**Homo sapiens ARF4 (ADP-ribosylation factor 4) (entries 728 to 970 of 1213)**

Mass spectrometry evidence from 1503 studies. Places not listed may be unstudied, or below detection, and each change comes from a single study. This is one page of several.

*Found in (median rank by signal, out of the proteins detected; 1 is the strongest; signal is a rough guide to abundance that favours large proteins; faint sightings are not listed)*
telencephalic organoids  rank 1800 of 5900 (1 study)
H9 embryonic stem cells  rank 1600 of 4600 (1 study)
GSC456 glioblastoma stem cells  rank 2000 of 7000 (1 study)
giant cell tumor of bone cells  rank 2000 of 7000 (1 study)
TT cells  rank 2100 of 8100 (1 study)
renal proximal tubular epithelial cells  rank 2100 of 7500 (1 study)
naive T cells  rank 1700 of 5400 (1 study)
HCA2 fibroblasts  rank 1100 of 2000 (1 study)
RH36 cells  rank 1600 of 4300 (1 study)
pelvis bone marrow  rank 1800 of 5500 (1 study)
C1R cells  rank 1100 of 2200 (1 study)
Ewing sarcoma xenograft tumors (Homo sapiens with Mus musculus)  rank 1800 of 5600 (1 study)
soleus muscle  rank 1600 of 4700 (2 studies, 1600 to 1700)
monocyte-derived dendritic cells  rank 1100 of 2100 (1 study)
OCI-AML2 cells  rank 1900 of 6100 (1 study)
pericytes (Homo sapiens with Human immunodeficiency virus 1 with Severe acute respiratory syndrome coronavirus 2)  rank 1900 of 6500 (1 study)
Expi293F cells  rank 1400 of 3400 (1 study)
SW1990 cells  rank 2000 of 7000 (1 study)
blastocyst  rank 1800 of 5800 (1 study)
RPMI-8226 cells  rank 1900 of 6200 (2 studies, 750 to 3100)
2-cell embryo  rank 1900 of 6100 (1 study)
Huh7 cells (Homo sapiens with SARS coronavirus)  rank 2000 of 6500 (1 study)
ovarian clear cell carcinoma cells  rank 1900 of 6100 (1 study)
H1792 cells  rank 1300 of 2900 (1 study)
frontal cortex  rank 1500 of 3900 (4 studies, 520 to 1700)
CD34+ bone marrow cells  rank 1600 of 4100 (1 study)
astrocytes (Homo sapiens with Human immunodeficiency virus 1 with Severe acute respiratory syndrome coronavirus 2)  rank 1900 of 5600 (1 study)
PEER cells  rank 1400 of 3400 (1 study)
nasal mucosa  rank 1200 of 2400 (2 studies, 440 to 2000)
VM-Cub-1 cells  rank 1200 of 2400 (1 study)
decidua  rank 1100 of 1900 (1 study)
SCaBER cells  rank 1800 of 5400 (1 study)
OV231 cells  rank 2100 of 7200 (1 study)
intervertebral disc  rank 940 of 1400 (1 study)
U1 cells (Homo sapiens with Human immunodeficiency virus 1)  rank 2000 of 6400 (1 study)
AMO-1 cells  rank 1800 of 5300 (1 study)
THP-1 cells (Homo sapiens with Semliki Forest virus)  rank 1800 of 4900 (1 study)
tumor interstitial fluid  rank 1200 of 2200 (1 study)
NUGC cells  rank 1200 of 2200 (1 study)
iPSC-derived astrocytes (Homo sapiens with JC polyomavirus)  rank 2300 of 7600 (1 study)
skull bone marrow  rank 1700 of 4300 (1 study)
A549-hACE2 cells  rank 2100 of 6700 (1 study)
adrenal medulla  rank 1300 of 2400 (1 study)
urothelial cells  rank 2300 of 7500 (1 study)
glioblastoma tumor  rank 1500 of 3100 (1 study)
skeletal muscle fibers  rank 1300 of 2400 (3 studies, 1100 to 1500)
A549-hACE2 cells (Homo sapiens with Severe acute respiratory syndrome coronavirus 2)  rank 2100 of 6700 (1 study)
paraganglioma  rank 1500 of 3500 (1 study)
peripheral blood mononuclear cells  rank 2000 of 5900 (5 studies, 550 to 3700)
QBI-293 cells  rank 2200 of 7000 (1 study)
NCI-H929 cells  rank 2400 of 8500 (1 study)
urothelial cells (Homo sapiens with BK polyomavirus)  rank 2300 of 7500 (1 study)
iPSC-derived cardioids  rank 1800 of 4600 (1 study)
CD8+ T cells  rank 1400 of 2600 (3 studies, 49 to 1500)
mural thrombus  rank 1100 of 1700 (1 study)
B cells  rank 1300 of 2400 (2 studies, 1200 to 1500)
SF188 cells  rank 1400 of 2800 (1 study)
UPMM2 cells  rank 1500 of 3000 (1 study)
skeletal muscle  rank 1500 of 3000 (9 studies, middle half 1400 to 1800)
kidney cortex  rank 1900 of 4600 (2 studies, 1100 to 2600)
induced regulatory T cells  rank 1600 of 3500 (1 study)
LM2 cells  rank 2400 of 7400 (1 study)
pericytes (Homo sapiens with Severe acute respiratory syndrome coronavirus 2)  rank 2300 of 6500 (1 study)
UPMM3 cells  rank 1600 of 3200 (1 study)
breast cell lines  rank 1400 of 2300 (1 study)
tumor  rank 2200 of 6200 (1 study)
peripheral blood AML blasts  rank 2100 of 5500 (1 study)
RD cells (Homo sapiens with Enterovirus A71)  rank 1500 of 2600 (1 study)
JJN-3 cells  rank 2700 of 8400 (1 study)
sensorimotor cortex  rank 1600 of 3200 (1 study)
HFFF-TERT fibroblasts (Homo sapiens with human cytomegalovirus)  rank 2200 of 5800 (1 study)
neuroblastoma cells  rank 1800 of 3800 (1 study)
oocytes  rank 1300 of 1900 (1 study)
Patu-T cells  rank 1600 of 2800 (1 study)
diffuse intrinsic pontine glioma cells  rank 1500 of 2600 (1 study)
cartilage chondrocytes  rank 1700 of 3100 (1 study)
prefrontal cortex  rank 2100 of 5000 (2 studies, 690 to 3600)
middle temporal gyrus  rank 1700 of 3200 (1 study)
kidney tubules  rank 2200 of 5000 (1 study)
right ventricle myocardium  rank 1600 of 2600 (1 study)
thymus  rank 1700 of 3100 (1 study)
VL-17A cells  rank 2400 of 6100 (1 study)
BeWo b30 cells  rank 2000 of 4000 (1 study)
low-grade serous ovarian carcinoma cell lines  rank 2400 of 5500 (1 study)
MCF7 and T47D cells  rank 2800 of 7400 (1 study)
CD34+ hematopoietic stem/progenitor cells  rank 2700 of 7000 (1 study)
SNU-423 cells  rank 2700 of 6600 (1 study)
PeTa cells  rank 2000 of 3700 (1 study)
WM-266-4 cells  rank 1600 of 2500 (1 study)
stem cell-derived cerebral organoids  rank 2500 of 5600 (1 study)
NALM-6 cells  rank 3100 of 8100 (1 study)
chronic lymphocytic leukemia cells  rank 2100 of 3800 (3 studies, 1900 to 2500)
PEO1 cells  rank 2900 of 6300 (1 study)
cancer cell lines  rank 3000 of 6900 (2 studies, 2500 to 3600)
AC16 cells (Homo sapiens with Severe acute respiratory syndrome coronavirus 2)  rank 2500 of 4400 (1 study)
brainstem organoids  rank 2100 of 3000 (1 study)
acute myeloid leukemia cells  rank 2500 of 4300 (1 study)
Hep3B2.1-7 cells  rank 3100 of 6600 (1 study)
SK-N-SH cells (Homo sapiens with Severe acute respiratory syndrome coronavirus 2)  rank 2700 of 4600 (1 study)
HaCaT cells (Homo sapiens with Human alphaherpesvirus 1)  rank 3000 of 5800 (1 study)
TEX cells  rank 3300 of 6800 (1 study)
THP-1 macrophages (Homo sapiens with Vaccinia virus)  rank 3500 of 7200 (1 study)
luminal progenitor cells  rank 3100 of 5800 (1 study)
HLE-B3 cells  rank 2800 of 4600 (1 study)
left atrium  rank 3100 of 5300 (1 study)
KMS-34 cells  rank 2900 of 4700 (1 study)
fibroblasts (Homo sapiens with Human betaherpesvirus 5)  rank 3700 of 6900 (1 study)
MD55A3 cells  rank 4100 of 7700 (1 study)
right atrium  rank 3400 of 5300 (1 study)
Flp-In T-REx 293 cells  rank 4300 of 8300 (1 study)
BT40 cells  rank 3200 of 4600 (1 study)
CA1 region of hippocampus  rank 3500 of 5300 (1 study)

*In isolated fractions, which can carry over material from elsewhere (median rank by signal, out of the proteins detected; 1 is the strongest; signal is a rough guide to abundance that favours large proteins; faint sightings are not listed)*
IMR-90 cells, soluble fraction  rank 82 of 7100 (1 study)
fibroblasts, mitochondria-enriched membranes  rank 75 of 3100 (1 study)
SHEP21N cells, membranes  rank 81 of 3200 (1 study)
BJ fibroblasts, protein aggregates  rank 65 of 1500 (1 study)
Caco-2 cells, culture medium  rank 95 of 2000 (1 study)
HUVEC, extracellular matrix deposit  rank 89 of 1700 (1 study)
HUVEC, extracellular vesicles (Homo sapiens with Zika virus)  rank 58 of 660 (1 study)
A549 cells, early endosomes (Homo sapiens with Influenza A virus)  rank 200 of 7400 (1 study)
trophectoderm stem cells, extracellular vesicles  rank 110 of 2300 (1 study)
MDA-MB-231 cells, cytosol  rank 170 of 4200 (1 study)
fetal cortex cerebroids, insoluble extracellular matrix fraction  rank 150 of 2500 (1 study)
iPSC-derived cardiac fibroblast matrix, decellularized extracellular matrix  rank 260 of 5700 (1 study)
breast adipose tissue, extracellular vesicles  rank 170 of 2300 (1 study)
pancreatic cancer cell lines, cell surface  rank 220 of 3600 (1 study)
HPDE6-C7 cells, cell-derived extracellular matrix  rank 95 of 570 (1 study)
HEK293T cells, REEP5-positive ER membrane vesicles  rank 240 of 3700 (1 study)
neuroblastoma xenograft, plasma membrane  rank 270 of 4300 (1 study)
IMR-90 cells, insoluble fraction  rank 360 of 7300 (1 study)
IMR-90 cells, lysosomes  rank 150 of 1300 (1 study)
kidney tubulointerstitium, extracellular matrix-enriched fraction  rank 170 of 1500 (1 study)
16HBE14o- cells, microvesicles  rank 260 of 3800 (1 study)
lung, soluble fraction  rank 200 of 2300 (1 study)
pancreatic stellate cells, cell surface  rank 180 of 1800 (1 study)
A549 cells, late endosomes (Homo sapiens with Influenza A virus)  rank 370 of 7200 (1 study)
vascular smooth muscle cells, extracellular vesicles  rank 280 of 3900 (1 study)
breast cancer bone metastatic cells, Dact1 condensates  rank 150 of 1100 (1 study)
CD138+ myeloma plasma cells, cell surface  rank 86 of 330 (1 study)
ARPE-19 cells, extracellular vesicles  rank 200 of 1700 (1 study)
cardiac progenitor cells, extracellular vesicles  rank 140 of 880 (1 study)
DOK cells, migrasomes  rank 240 of 2300 (1 study)
virions (Human betaherpesvirus 5 with Homo sapiens)  rank 240 of 2300 (2 studies, 150 to 320)
MDA-MB-231 cells, extracellular vesicles  rank 230 of 2000 (3 studies, 100 to 310)
placental mesenchymal stromal cells, extracellular vesicles  rank 150 of 880 (1 study)
dermal fibroblasts, extracellular matrix  rank 200 of 1400 (1 study)
BEAS-2B cells, cytoplasm  rank 330 of 3800 (1 study)
HT-1197 cells, amyloid fraction  rank 210 of 1500 (1 study)
glomerulus, extracellular matrix-enriched fraction  rank 180 of 1100 (1 study)
cingulate gyrus, sarkosyl-insoluble fraction  rank 180 of 1100 (1 study)
fetal cortex cerebroids, soluble ECM fraction  rank 300 of 2800 (1 study)
engineered vascular tissue, ECM-enriched extract (guanidine)  rank 510 of 7800 (1 study)
adipocytes, mitochondria  rank 260 of 2000 (1 study)
engineered vascular tissue, soluble extract  rank 520 of 8100 (1 study)
BLaER1 cells, chromatin  rank 410 of 4800 (1 study)
foreskin fibroblasts, cytoplasm  rank 460 of 5900 (1 study)
kidney organoids, cellular fraction  rank 390 of 4100 (1 study)
MCF10A cells, extracellular vesicles  rank 280 of 2100 (1 study)
MDA-MB-231 cells, nucleus  rank 420 of 4600 (1 study)
umbilical vein endothelial cells, mitochondria (Homo sapiens with Acinetobacter baumannii)  rank 310 of 2600 (1 study)
amniotic fluid, extracellular vesicles  rank 370 of 3400 (3 studies, 260 to 500)
U2OS cells, mitochondria-enriched membranes  rank 390 of 3900 (1 study)
cerebral cortex, sarkosyl-insoluble fraction  rank 270 of 1800 (1 study)
trophectoderm stem cells, cell surface  rank 210 of 1000 (1 study)
brain white matter, myelin  rank 440 of 4600 (1 study)
MM.1S cells, cell surface  rank 360 of 2900 (1 study)
HEK293T cells, microsomes  rank 540 of 6400 (1 study)
pancreatic cancer cell lines, nucleus  rank 360 of 2800 (1 study)
urine, extracellular vesicles  rank 290 of 1700 (2 studies, 180 to 390)
T128 cells, cell surface  rank 360 of 2800 (1 study)
RPE1 cells, DNA-protein cross-links  rank 330 of 2200 (1 study)
H1299 cells, nuclear inclusions  rank 400 of 3300 (1 study)
ascites, extracellular vesicles  rank 280 of 1500 (1 study)
HEK293T cells, lysosomes  rank 380 of 2700 (1 study)
OVCAR-8 cells, cell surface  rank 270 of 1300 (1 study)
MRC-5 cells, membranes  rank 220 of 870 (1 study)
HEK293F cells, microsomes  rank 450 of 3500 (1 study)
HEK293F cells, cytosol  rank 400 of 2900 (1 study)
cerebral cortex, microvessels  rank 590 of 6100 (1 study)
MCF7 cells, membrane and organelle fraction  rank 320 of 1800 (1 study)
SH-SY5Y cells, extracellular neuromelanin-like granules  rank 330 of 1900 (1 study)
LNCaP cells, extracellular vesicles  rank 480 of 3800 (1 study)
virions (Zaire ebolavirus with Homo sapiens)  rank 440 of 3300 (1 study)
ASC52telo cells, extracellular vesicles  rank 470 of 3700 (1 study)
glomerulus, cellular fraction  rank 380 of 2300 (1 study)
U2OS cells, microtubule-enriched residue  rank 420 of 2800 (1 study)
16HBE14o- cells, microvesicles (Homo sapiens with Mycobacteroides abscessus)  rank 540 of 4500 (1 study)
induced pluripotent stem cells, mitochondria-enriched membranes  rank 460 of 3300 (1 study)
HIPEC cells, extracellular vesicles  rank 380 of 2200 (1 study)
RT4 cells, amyloid fraction  rank 300 of 1300 (1 study)
brain microvascular endothelial cells, extracellular vesicles  rank 390 of 2200 (2 studies, 360 to 420)
K562 cells, lysosomal insoluble fraction  rank 500 of 3600 (1 study)
kidney organoids, extracellular matrix  rank 500 of 3500 (1 study)
AMO-1 cells, cell surface  rank 460 of 3000 (2 studies, 450 to 470)
PC-3 cells, extracellular vesicles  rank 510 of 3600 (1 study)
spinal cord, synaptoneurosomes  rank 630 of 5500 (1 study)
MRC-5 cells, extracellular vesicles  rank 250 of 830 (1 study)
H69AR cells, membranes  rank 250 of 830 (1 study)
HEK293F cells, cytoplasm  rank 660 of 5700 (1 study)
iPSC-derived cardiomyocytes, culture medium  rank 340 of 1500 (1 study)
kidney tubulointerstitium, cellular fraction  rank 400 of 2000 (1 study)
NBL-S cells, plasma membrane  rank 630 of 4800 (1 study)
L363 cells, cell surface  rank 490 of 3000 (1 study)
HIPEC cells, extracellular vesicles (Homo sapiens with Human betaherpesvirus 5)  rank 430 of 2300 (1 study)
liver, RIPA-insoluble fraction  rank 360 of 1600 (1 study)
NB-EBC1 cells, plasma membrane  rank 660 of 5000 (1 study)
retina, extracellular vesicles  rank 330 of 1300 (1 study)
MIA PaCa-2 cells, cell surface  rank 340 of 1300 (1 study)
SK-OV-3 cells, extracellular vesicles  rank 330 of 1200 (1 study)
pancreatic cancer cell lines, culture medium  rank 400 of 1800 (1 study)
umbilical vein endothelial cells, mitochondria  rank 520 of 2900 (1 study)
HEK293T cells, SEC61b-positive ER membrane vesicles  rank 410 of 1700 (1 study)
SH-SY5Y cells, cell surface  rank 490 of 2300 (1 study)
liver, RIPA-soluble fraction  rank 480 of 2200 (1 study)
aorta, anion exchange late peak  rank 420 of 1700 (1 study)
EBV B lymphoblastoid cells, cell surface  rank 540 of 2700 (1 study)
bronchial epithelial cells, mucus  rank 650 of 4000 (1 study)
PANC-1 cells, cell surface  rank 400 of 1400 (1 study)
Caco-2 cells, membranes  rank 560 of 2600 (1 study)
iPSC-derived cortical neurons, insoluble fraction  rank 620 of 3200 (1 study)
iPSC-derived astrocytes, extracellular vesicles  rank 560 of 2700 (1 study)
aorta, heparin cation exchange peak  rank 480 of 1900 (1 study)
nasal epithelial cells, mucus  rank 690 of 4000 (1 study)
HD-MB03 cells, nucleus  rank 510 of 2200 (1 study)
KOPN-8 cells, cell surface  rank 520 of 2100 (1 study)
frontal cortex, sarkosyl-insoluble fraction  rank 520 of 2100 (1 study)
KE-37 cells, centrosomes  rank 630 of 3000 (1 study)
MOLM-14 cells, extracellular vesicles  rank 620 of 2800 (1 study)
Kelly cells, plasma membrane  rank 680 of 3400 (1 study)
SH-SY5Y cells, plasma membrane  rank 810 of 4600 (1 study)
RPMI 8226 cells, cell surface  rank 640 of 2900 (2 studies, 580 to 710)
liver, microsomes  rank 750 of 3800 (1 study)
substantia nigra, neuromelanin granules  rank 510 of 1800 (1 study)
trophectoderm stem cells, nanovesicles  rank 570 of 2100 (1 study)
aorta, whole extract  rank 560 of 2000 (1 study)
Jurkat cells, extracellular vesicles  rank 770 of 3600 (1 study)
appendix, lysosome-enriched fraction  rank 600 of 2100 (1 study)
PANC-1 cells, extracellular vesicles  rank 660 of 2500 (1 study)
NGP cells, plasma membrane  rank 990 of 5500 (1 study)
NLF cells, plasma membrane  rank 900 of 4300 (1 study)
SH-SY5Y cells, mitochondria  rank 770 of 3000 (1 study)
HEK293 cells, cytosol  rank 850 of 3500 (1 study)
IMR-5 cells, plasma membrane  rank 990 of 4500 (1 study)